**Staphylococcus aureus ybaK (Cys-tRNA(Pro)/Cys-tRNA(Cys) deacylase)**

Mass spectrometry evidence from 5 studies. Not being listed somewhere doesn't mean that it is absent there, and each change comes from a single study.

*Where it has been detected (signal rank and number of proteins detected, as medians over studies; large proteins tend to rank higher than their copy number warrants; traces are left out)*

- cultured cells [no. 1000 of 1600 (4 studies, 620 to 1100)]

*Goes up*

- 16 h vs 3 h of growth [cells of Staphylococcus aureus USA300 LAC grown in TSB]: 1.5-fold (n=4)
- growth in milk vs growth on BHI [Staphylococcus aureus JE2 (MRSA) cultures grown on agar]: quantified only in Milk (n=5)